# NSL1 (Kinetochore-associated protein NSL1 homolog), Homo sapiens [Q96IY1]

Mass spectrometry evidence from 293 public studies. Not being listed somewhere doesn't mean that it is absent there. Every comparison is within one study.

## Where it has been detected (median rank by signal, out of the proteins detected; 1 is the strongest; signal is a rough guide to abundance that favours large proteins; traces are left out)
• SEM cells: rank 2200 of 8100 (1 study)
• MFM223 and MDA-MB-231 cells: rank 2000 of 6900 (1 study)
• D283 Med cells: rank 2500 of 9600 (1 study)
• stem cell-derived islets: rank 1800 of 4700 (1 study)
• brain: rank 2200 of 6300 (1 study)
• HaCaT cells (Homo sapiens with Human alphaherpesvirus 1): rank 2400 of 5800 (1 study)
• HMC3 cells: rank 2800 of 8100 (2 studies, 2600 to 3100)
• T-ALL cells: rank 2800 of 7500 (1 study)
• prostate tumor orthograft (Homo sapiens with Mus musculus): rank 1800 of 3000 (1 study)
• cervical squamous cell carcinoma cells: rank 2700 of 6300 (1 study)
• prostate cancer cells: rank 3400 of 9600 (1 study)
• prostate cancer organoids: rank 2900 of 7100 (1 study)
• mobilized peripheral blood CD34+ cells: rank 3300 of 8300 (1 study)
• liver: rank 2900 of 6600 (2 studies, 1200 to 4700)
• BeWo b30 cells: rank 2300 of 4000 (1 study)
• 1BR3-hTERT cells: rank 3200 of 7400 (1 study)
• SNU-423 cells: rank 3000 of 6600 (1 study)
• telencephalic organoids: rank 2900 of 5900 (1 study)
• Panc 10.05 cells: rank 2800 of 5500 (1 study)
• OCI-Ly1 cells: rank 3400 of 7900 (1 study)
• K029A cells: rank 3100 of 6600 (1 study)
• neutrophils: rank 2800 of 5000 (1 study)
• cancer cell lines: rank 3300 of 6900 (2 studies, 2100 to 4500)
• Hep3B2.1-7 cells: rank 3200 of 6600 (1 study)
• MM.1S cells: rank 3100 of 6100 (6 studies, 1800 to 4300)
• DU145 cells: rank 3100 of 6000 (1 study)
• MOLT-4 cells: rank 3000 of 5600 (2 studies)
• NCI-H660 cells: rank 3900 of 9500 (1 study)
• Merkel cell carcinoma xenograft tumor (Homo sapiens with Mus musculus): rank 4100 of 11000 (1 study)
• KYSE-270 cells: rank 3600 of 8300 (1 study)
• leukemic stem/progenitor cells: rank 3600 of 7800 (1 study)
• PNT1A cells: rank 2900 of 5300 (1 study)
• hESC-derived organoids: rank 3400 of 7200 (1 study)
• 1321N1 cells: rank 4200 of 11000 (1 study)
• T47D cells: rank 3100 of 5900 (3 studies, 2600 to 4000)
• EBC-1 cells: rank 3400 of 7100 (1 study)
• Calu-3 cells: rank 3600 of 7400 (1 study)
• H460 cells: rank 3400 of 6500 (1 study)
• BT-549 cells: rank 3500 of 7000 (3 studies, 2800 to 4100)
• AMO-1 cells: rank 3100 of 5300 (1 study)
• Jurkat cells: rank 3600 of 7100 (8 studies, middle half 3400 to 4200)
• RC-K8 cells: rank 3800 of 7800 (1 study)
• 22Rv1 cells: rank 3100 of 5100 (6 studies, 2000 to 3900)
• A549 cells (Homo sapiens with Simian adenovirus Y25 with Severe acute respiratory syndrome coronavirus 2): rank 3400 of 6400 (1 study)
• Caco-2 cells (Homo sapiens with Severe acute respiratory syndrome coronavirus 2): rank 3700 of 7400 (1 study)
• glioblastoma cells: rank 3700 of 7200 (1 study)
• HAP1 cells: rank 3700 of 7200 (8 studies, middle half 3100 to 4200)
• fibroblasts: rank 3800 of 7600 (1 study)
• TIG-3 cells: rank 3600 of 6700 (1 study)
• SNU-C5 cells (Homo sapiens with Escherichia coli): rank 4200 of 9100 (1 study)
• RPMI-8226 cells: rank 3500 of 6200 (2 studies, 3300 to 3700)
• DLD-1 cells: rank 4200 of 8900 (3 studies, 3000 to 5100)
• KM12 cells: rank 3600 of 6700 (1 study)
• CD4+ T cells: rank 3900 of 7700 (2 studies, 3600 to 4100)
• iPSC-derived cardiomyocytes: rank 4700 of 11000 (1 study)
• induced pluripotent stem cells: rank 4000 of 8000 (7 studies, 2400 to 5600)
• HEK293T cells: rank 3800 of 7200 (16 studies, middle half 3100 to 4100)
• SNU-C5 cells: rank 4000 of 8000 (1 study)
• MD55A3 cells: rank 4000 of 7700 (1 study)
• A549 cells: rank 4000 of 7500 (11 studies, middle half 3600 to 4600)
• 293T cells: rank 4000 of 7600 (1 study)
• SK-N-BE(2) cells (Homo sapiens with Human alphaherpesvirus 3): rank 3400 of 5600 (1 study)
• HEL cells: rank 3400 of 5500 (1 study)
• 293T cells (Homo sapiens with Severe acute respiratory syndrome coronavirus 2): rank 4000 of 7600 (1 study)
• cerebral organoids: rank 3700 of 6500 (2 studies, 3600 to 3900)
• peripheral blood mononuclear cells: rank 3700 of 6300 (3 studies, 2700 to 3900)
• PC-3 cells: rank 3900 of 7200 (6 studies, 2200 to 4600)
• SK-MEL-28 cells: rank 4800 of 11000 (1 study)
• AML cells: rank 3700 of 6300 (2 studies, 3600 to 3800)
• HepG2 cells: rank 4300 of 8200 (6 studies, 2800 to 5700)
• iPSC-derived neuronal cells: rank 4200 of 7600 (1 study)
• A2780 cells: rank 4100 of 7600 (2 studies, 3900 to 4400)
• SW620 cells: rank 4100 of 7300 (2 studies, 3600 to 4600)
• Calu-3 cells (Homo sapiens with Severe acute respiratory syndrome coronavirus 2): rank 4100 of 7400 (2 studies, 3700 to 4500)
• MDA-MB-231 cells: rank 4100 of 7300 (8 studies, middle half 3700 to 4300)
• SH-SY5Y cells: rank 4400 of 8400 (9 studies, middle half 3400 to 5000)
• NALM-6 cells: rank 4300 of 8100 (1 study)
• Ramos cells: rank 3900 of 6600 (1 study)
• head and neck squamous cell carcinoma tumor: rank 4600 of 9200 (1 study)
• skin tumor: rank 3900 of 6500 (1 study)
• peripheral blood AML blasts: rank 3600 of 5500 (1 study)
• SW480 cells: rank 4300 of 7900 (5 studies, 3900 to 6200)
• Huh7 cells: rank 4400 of 8200 (5 studies, 3900 to 5100)
• blood neutrophils: rank 3400 of 5000 (1 study)
• A375 cells: rank 4000 of 6800 (7 studies, 3400 to 4700)
• HCT116 cells: rank 4200 of 7600 (10 studies, middle half 3800 to 4800)
• naive T cells: rank 3600 of 5400 (1 study)
• HaCaT cells: rank 4500 of 8400 (3 studies, 2600 to 4800)
• Caco-2 cells: rank 4100 of 7100 (2 studies, 3700 to 4600)
• A-498 cells: rank 4200 of 7400 (1 study)
• Huh7 cells (Homo sapiens with Severe acute respiratory syndrome coronavirus 2): rank 4300 of 7600 (1 study)
• LP-1 cells: rank 4400 of 8100 (1 study)
• gastric cancer cell lines: rank 4200 of 7500 (1 study)
• embryonic stem cells: rank 4700 of 9000 (3 studies, 3400 to 5800)
• colorectal cancer organoids: rank 3900 of 6200 (1 study)
• U1 cells (Homo sapiens with Human immunodeficiency virus 1): rank 4000 of 6400 (1 study)
• OVCAR-8 cells: rank 4000 of 6600 (1 study)
• PEO1 cells: rank 3900 of 6300 (1 study)
• HFFF-TERT fibroblasts (Homo sapiens with Human betaherpesvirus 5): rank 3900 of 6200 (1 study)
• MEL202 R625G-DEG cells: rank 4400 of 7900 (1 study)
• KM12SM cells: rank 4100 of 6700 (1 study)
• peripheral blood leukemia cells: rank 3700 of 5600 (2 studies, 3500 to 3900)
• hTERT RPE-1 cells: rank 4400 of 7800 (2 studies, 3900 to 4900)
• Ewing sarcoma xenograft tumors (Homo sapiens with Mus musculus): rank 3700 of 5600 (1 study)
• SK-N-BE(2) cells: rank 3700 of 5600 (1 study)
• MelJuSo cells: rank 4100 of 6700 (1 study)
• trophectoderm-like cells: rank 4700 of 8600 (1 study)
• PSN1 cells: rank 4700 of 8900 (1 study)
• memory T cells: rank 3700 of 5500 (1 study)
• KM12C cells: rank 4200 of 6800 (1 study)
• foreskin fibroblasts: rank 4800 of 8800 (1 study)
• GP2d cells: rank 4200 of 6700 (1 study)
• U937 cells: rank 4200 of 6800 (2 studies, 4100 to 4300)
• A375R cells: rank 3800 of 5600 (1 study)
• A549 cells (Homo sapiens with Human adenovirus C serotype 5): rank 3800 of 5600 (1 study)
• BT-474 cells: rank 4400 of 7300 (2 studies, 3100 to 5700)
• HEK293 cells: rank 4400 of 7300 (15 studies, middle half 3500 to 4500)
• CD8+ CAR-T cells: rank 4100 of 6400 (1 study)
• JeKo-1 cells: rank 3800 of 5500 (1 study)
• A549 cells (Homo sapiens with Influenza A virus): rank 4800 of 8800 (2 studies, 3800 to 5900)
• luminal progenitor cells: rank 4000 of 5800 (1 study)
• OPM-2 cells: rank 4700 of 8100 (1 study)
• COR-L24 cells: rank 4800 of 8500 (1 study)
• iPSC-derived neural cells: rank 4700 of 8300 (1 study)
• MIA PaCa-2 cells: rank 4500 of 7400 (2 studies, 3500 to 5500)
• MCF7 cells: rank 4700 of 8100 (6 studies, 3700 to 5300)
• NCI-H292 cells: rank 4000 of 6000 (1 study)
• VL-17A cells: rank 4100 of 6100 (1 study)
• colon cancer cells: rank 4100 of 6100 (1 study)
• THP-1 cells: rank 4100 of 6000 (3 studies, 4000 to 4300)
• embryoid bodies: rank 4500 of 7200 (1 study)
• osteosarcoma cells: rank 4500 of 7100 (1 study)
• lymphoma cell lines: rank 5100 of 9100 (1 study)
• HUVEC-CS cells: rank 4100 of 5900 (1 study)
• LNCaP AI cells: rank 4400 of 6700 (1 study)
• LNCaP cells: rank 4400 of 6600 (3 studies, 3700 to 4600)
• AsPC-1 cells: rank 4400 of 6700 (1 study)
• SUM159PT cells: rank 4300 of 6400 (1 study)
• Flp-In 293 cells: rank 4700 of 7700 (1 study)
• giant cell tumor of bone cells: rank 4500 of 7000 (1 study)
• SU.86.86 cells: rank 4800 of 7900 (1 study)
• U2OS cells: rank 4900 of 8000 (5 studies, 2900 to 6200)
• K562 cells: rank 4600 of 7300 (9 studies, middle half 3800 to 4700)
• LS180 cells: rank 5700 of 11000 (1 study)
• GAMG cells: rank 4700 of 7400 (1 study)
• H441 cells: rank 4800 of 7700 (2 studies, 4200 to 5500)
• fibroblasts (Homo sapiens with Human betaherpesvirus 5): rank 4600 of 6900 (1 study)
• dermal microvascular endothelial cells: rank 4500 of 6500 (1 study)
• iPSC-derived microglia: rank 4500 of 6700 (2 studies, 4400 to 4700)
• PANC-1 cells: rank 4600 of 6800 (2 studies, 3900 to 5400)
• HFFF2 cells (Homo sapiens with Human betaherpesvirus 5): rank 4600 of 6800 (1 study)
• HT-29 cells: rank 4900 of 7500 (3 studies, 4300 to 6400)
• LS1034 cells: rank 5000 of 7900 (1 study)
• MDA-MB-468 cells: rank 5900 of 11000 (1 study)
• neural stem cells: rank 5200 of 8400 (2 studies, 4500 to 6000)
• NCI-H1975 cells: rank 5100 of 7900 (1 study)
• OV231 cells: rank 4900 of 7200 (1 study)
• RKO cells: rank 4900 of 7300 (3 studies, 4600 to 4900)
• BT-20 cells: rank 5200 of 8100 (1 study)
• TEX cells: rank 4700 of 6800 (1 study)
• LPS141 cells: rank 5200 of 8200 (1 study)
• Flp-In T-REx 293 cells: rank 5300 of 8300 (1 study)
• bone marrow mesenchymal stem cells: rank 4900 of 7100 (1 study)
• GSC456 glioblastoma stem cells: rank 4900 of 7000 (1 study)
• MEG-01 cells: rank 5000 of 7400 (1 study)
• TT cells: rank 5200 of 8100 (1 study)
• OV81.2 cells: rank 4900 of 7200 (1 study)
• NCI-H2030 cells: rank 5200 of 7900 (1 study)
• MCF7 and T47D cells: rank 5000 of 7400 (1 study)
• DAOY cells: rank 4900 of 7000 (1 study)
• iPSC-derived macrophages: rank 5600 of 9100 (1 study)
• T-REx-293 cells: rank 5600 of 8900 (1 study)
• lung: rank 5900 of 9800 (2 studies, 5800 to 5900)
• HT-1080 cells: rank 5600 of 8500 (2 studies, 5200 to 5900)
• NCI-H929 cells: rank 5600 of 8500 (1 study)
• HEK293 Flp-In cells: rank 5500 of 8400 (1 study)
• JJN-3 cells: rank 5600 of 8400 (1 study)
• SK-MEL-2 cells: rank 5600 of 8000 (1 study)
• SW1463 cells: rank 5900 of 8600 (1 study)

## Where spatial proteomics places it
• nucleus: U2OS cells, NCI-H1568 cells, NCI-H1975 cells, NCI-H2009 cells, NCI-H727 cells, Flp-In 293 cells, HEK293 cells, CFBE41o- cells
• nucleosol: HCC827 cells, MCF7 cells, NCI-H322 cells

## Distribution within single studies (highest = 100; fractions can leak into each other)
• haematopoietic and lymphoid cancer cell lines 100, prostate cancer cell lines 81, bone cancer cell lines 78, esophagus cancer cell lines 69, down to pleura cancer cell lines 29
• KYSE-270 cells 100, COR-L24 cells 52, SU.86.86 cells 39, TT cells 36
• HuH-6 cells 100, Hep3B cells 34, PH5CH hepatocytes 33, SNU-387 cells 28, down to PLC/PRF/5 cells 10
• Panc 10.05 cells 100, MIA PaCa-2 cells 62, PANC-1 cells 47, AsPC-1 cells 39, down to HPAC cells 22
• Huh-6 cells 100, PH5CM-LTb1 cells 36, Hep3B cells 34, PH5CH cells 33, down to PLC/PRF/5 cells 9
• GIN8 cells 100, GIN31 cells 65, GIN28 cells 55
• fractions of neural stem cells: nucleus 100, whole 43, cytosol 37

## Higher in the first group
• brain organoids derived from human induced pluripotent stem cells | prototypic OROV BeAn infection vs mock | 1.5× (n=3)
• embryoid bodies differentiated from human hi12 iPSCs vs human hi12 induced pluripotent stem cells | embryoid bodies vs iPSCs | 1.5× (n=3)
• day-12 induced neurons derived from human H9 embryonic stem cells | FAM134A/B/C, TEX264 and CCPG1 quintuple knockout vs wild type | 1.3× (n=3)
• human induced pluripotent stem cells 201B7 vs human dermal fibroblasts HDF1388 in culture | iPSC 201B7 vs parental dermal fibroblasts | 2.5× (n=3)
• human Ff-I01 iPSCs differentiated into hepatocyte-like cells in 2D culture | day 7 of differentiation vs day 0 iPSCs | 1.3× (n=3)
• early-stage non-small cell lung cancer tumours | large cell neuroendocrine carcinoma vs adenocarcinoma | 1.5× (n=10)
• extracellular vesicles secreted by human MOLM-14 acute myeloid leukemia cells | 100 nM crenolanib vs DMSO control | 1.5× (n=3)
• human PaTu-8902 pancreatic cancer cells | 5 uM brequinar (7 days) vs DMSO | 1.6× (n=3)
• PMA-differentiated human THP-1 macrophages | M2-like polarization (IL-4 + IL-13) vs M0 macrophages | 2× (n=3)
• human U251 glioblastoma cells | 10 µM L41 (72 h) vs untreated | 1.5× (n=3)
• human U251 glioblastoma cells under continuous temozolomide treatment | temozolomide for 3 days vs untreated | 1.6× (n=5)
• chromatin fraction of human U2OS cells | H2O2 (60 min) vs untreated | 1.7× (n=4)

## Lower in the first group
• human 1BR3-hTERT immortalized fibroblasts | 6 Gy irradiation (48 h) vs untreated, in PBRM1 knockout cells | 1.9× (n=2)
• human A549 lung adenocarcinoma cells | bleomycin (60 ug/mL, 72 h) vs DMSO control | 2.5× (n=5)
• human A549 lung carcinoma cells | cisplatin vs dimethylformamide vehicle | 2.1× (n=5)
• human ASC/TERT1 adipose-derived mesenchymal stem cells carrying an empty vector | osteogenic induction for 14 days vs growth medium (day 0), mock control cells | 4.5× (n=3)
• human ASC/TERT1 adipose-derived mesenchymal stem cells carrying a control shRNA vector | osteogenic induction for 14 days vs growth medium (day 0), control shRNA cells | 1.7× (n=3)
• primary B cells isolated from human peripheral blood and cultured | EBV infection (2 days) vs uninfected | 1.7× (n=3)
• primary B cells isolated from human peripheral blood and cultured | EBV infection (4 days) vs uninfected | 2.3× (n=3)
• primary B cells isolated from human peripheral blood and cultured | EBV infection (7 days) vs uninfected | 2.4× (n=3)
• primary B cells isolated from human peripheral blood and cultured | EBV infection (14 days) vs uninfected | 2.5× (n=3)
• primary B cells isolated from human peripheral blood and cultured | EBV infection (28 days) vs uninfected | 2.3× (n=3)
• human HCC827 lung adenocarcinoma cells | gefitinib-resistant HCC827/GR vs parental HCC827 | 1.5× (n=3)
• human HCT116 cells | indisulam (24 h) vs DMSO | 1.9× (n=6)
• NP-40-insoluble fraction of human IMR90 lung fibroblasts | replicative senescent vs proliferative | quantified only in Proliferative (n=4)
• NP-40-insoluble fraction of human IMR90 lung fibroblasts | replicative senescent vs proliferative, both ATP-supplemented | quantified only in Proliferative ATP (n=4)
• NP-40-soluble fraction of human IMR90 lung fibroblasts | replicative senescent vs proliferative, both ATP-supplemented | quantified only in Proliferative ATP (n=4)
• proliferative early-passage human IMR90 lung fibroblasts | Inflachromene (5 days) vs untreated | quantified only in untreated (n=3)
• proliferative early-passage human IMR90 lung fibroblasts | serum starvation (0.01% FBS, 1 day) vs complete medium | 2.8× (n=3)
• human IMR90 lung fibroblasts | replicative senescence vs proliferative cells | 1.6× (n=4)
• human hiPSC-derived Ngn2-induced neurons vs human hiPSCs | Ngn2-induced neurons (18 days) vs hiPSCs | 2.2× (n=2)
• human iPSC-derived cells carrying doxycycline-inducible NGN2, cultured feeder-free | day 7 of neuronal induction vs undifferentiated iPSCs | 2.6× (n=3)
• human induced pluripotent stem cells differentiated into keratinocytes in culture | day 17 of differentiation vs day 0 | 1.9× (n=5)
• human KOLF2.1J iPSCs differentiated into neurons in culture | day 7 of neuronal differentiation vs undifferentiated iPSCs | 2.1× (n=5)
• human KOLF2.1J iPSCs differentiated into neurons in culture | day 10 of neuronal differentiation vs undifferentiated iPSCs | 3.4× (n=5)
• human KOLF2.1J iPSCs differentiated into neurons in culture | day 14 of neuronal differentiation vs undifferentiated iPSCs | 5× (n=5)
• human KOLF2.1J iPSCs differentiated into neurons in culture | day 21 of neuronal differentiation vs undifferentiated iPSCs | 7.2× (n=5)
• human KOLF2.1J iPSCs differentiated into neurons in culture | day 28 of neuronal differentiation vs undifferentiated iPSCs | quantified only in day 0 (n=5)
• human Ff-I01 iPSCs differentiated into hepatocyte-like cells in 2D culture | day 21 of differentiation vs day 0 iPSCs | 2.1× (n=3)
• human KM-12 colorectal cancer cells | 100 nM CG-428 (2 h) vs DMSO | 1.5× (n=3)
• immortalized human KM155C25 skeletal muscle satellite cells | differentiation day 2 (48 h) vs proliferating myoblasts (day -1) | 1.3× (n=3)
• immortalized human KM155C25 skeletal muscle satellite cells | differentiation day 3 (72 h) vs proliferating myoblasts (day -1) | 1.7× (n=3)
• immortalized human KM155C25 skeletal muscle satellite cells | differentiation day 4 (96 h) vs proliferating myoblasts (day -1) | 1.8× (n=3)
• human LNCaP prostate cancer cells vs human RWPE-1 benign prostate epithelial cells | LNCaP prostate cancer cells vs benign RWPE-1 cells, both in MEM | 1.8× (n=3)
• human LNCaP cells grown in charcoal-stripped serum medium | 10 nM R1881 vs ethanol vehicle | 2.3× (n=3)
• human MDA-MB-231 breast cancer cells | palbociclib (7 days) vs DMSO, in serum-containing medium | 2× (n=2)
• human MDA-MB-231 breast cancer cells | palbociclib (7 days) vs DMSO, serum-free medium for the last 24 h | 1.8× (n=3)
• human OCI-Ly18 diffuse large B cell lymphoma cells | DOT1L inhibitor plus EZH2 inhibitor vs DMSO | 1.5× (n=4)
• human PANC-1 pancreatic cancer cells | RMC-7977 (168 h) vs DMSO | 1.7× (n=3)
• pancreatic cells differentiated in vitro from human embryonic stem cell line HUES8 | day 59 duct-like organoids vs day 13 pancreatic progenitors | 1.5× (n=3)
• human PC3 prostate cancer cells vs human RWPE-1 benign prostate epithelial cells | PC3 prostate cancer cells vs benign RWPE-1 cells, both in MEM | 1.5× (n=3)
• human PC-3 prostate cancer cells | β-boswellic acid (50 µM, 48 h) vs untreated | 1.6× (n=3)
• human ReNcell neural stem cells differentiated into neurons | day 3 vs day 0 of neuronal induction, 2D culture | 1.4× (n=2)
• human ReNcell neural stem cells differentiated into neurons | day 8 vs day 0 of neuronal induction, 2D culture | 1.7× (n=2)
• human ReNcell neural stem cells differentiated into neurons | day 18 vs day 0 of neuronal induction, 2D culture | 1.9× (n=2)
• human ReNcell neural stem cells differentiated into neurons | day 8 vs day 0 of neuronal induction, 3D culture | 1.4× (n=2)
• human ReNcell neural stem cells differentiated into neurons | day 18 vs day 0 of neuronal induction, 3D culture | 1.3× (n=2)
• human SH-SY5Y neuroblastoma cells | differentiation for 10 days vs undifferentiated, wild type | 4.4× (n=3)
• human SW1222 colorectal cancer cells | acidic pH 6.4 vs pH 7.4, both in hypoxia | 1.7× (n=3)
• PMA-differentiated human THP-1 macrophages vs human THP-1 cells | PMA-differentiated M0 macrophages vs undifferentiated THP-1 monocytes | 2.8× (n=3)
• human UM-Chor1 chordoma cells expressing Cas9 | TBXT-inhibiting DARPin D4 vs control DARPin E3_5, both with non-targeting sgRNA | 2.1× (n=3)
• human UM-Chor1 chordoma cells expressing Cas9 | TBXT-inhibiting DARPin D4 vs control DARPin E3_5, both with IGFBP3 knockout | 2.4× (n=3)
• human WaGa Merkel cell carcinoma cells | TA shRNA knockdown vs no knockdown, both with doxycycline for 9 days | 2× (n=3)
• human WI-38 fibroblast cells | aging vs control | 3.7×

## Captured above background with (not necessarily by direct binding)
• anti-FLAG pull-downs from human AC16 cardiomyocytes | FLAG-PLIN5 pull-down vs FLAG-β-Gal pull-down | 5.9× (n=3)
• anti-FLAG pull-downs from human AC16 cardiomyocytes | FLAG-PLIN5(Δ461-463) pull-down vs FLAG-β-Gal pull-down | 2.5× (n=3)
• anti-GFP pull-downs from human HEK293T cells transiently expressing GFP-fusion proteins | GFP-TRIB2 pull-down vs GFP alone | 7.1× (n=3)
• anti-FLAG pull-downs from human HEK293T cells | FLAG-USP19 pull-down vs FLAG-MXRA8 pull-down | 2.6× (n=4)

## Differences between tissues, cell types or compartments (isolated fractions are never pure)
• Homo sapiens CD4+ T cells | nucleus vs cytosol, resting cells | 2.8× higher (n=3)
• Homo sapiens | immortalized HCMEC/D3 cells vs primary HBMVEC | 2.4× higher (n=3)
• Homo sapiens HEK293F cells | nuclear fraction vs cytoplasmic fraction | 3.6× higher (n=4)
• human HEK293T cells expressing cleavable epitope-tagged SEC61b | microsomes vs cell lysate | 1.5× higher (n=3)
• Homo sapiens | HLE cells vs PH5CH hepatocytes | 1.6× lower (n=3)
• Homo sapiens | hiPS cells vs HEK293 cells, both carrying inducible KRAB-dCas9 | 11× lower (n=3)
• human neural stem cells | nucleus vs whole cell input | 2.3× higher (n=4)
• human neural stem cells | nucleus vs cytosol | 2.7× higher (n=4)
• Homo sapiens | PC3 vs 22RV1 cells, both vehicle controls in full medium | 1.7× lower (n=2)

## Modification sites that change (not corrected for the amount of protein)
• S4 phosphorylation (Q96IY1): human Jurkat T cells | activation for 18 h vs unstimulated | 2× higher (n=3)
• S4 phosphorylation (Q96IY1): human ML-1 cells | 10% serum (10 min) vs untreated | 1.7× lower (n=4)
• S4 phosphorylation (Q96IY1): human RPE-1 retinal pigment epithelial cells | kinase-dead DYRK1A(K188R)-SFB vs wild-type DYRK1A-SFB overexpression | quantified only in DYRK1A K188R overexpression (n=4)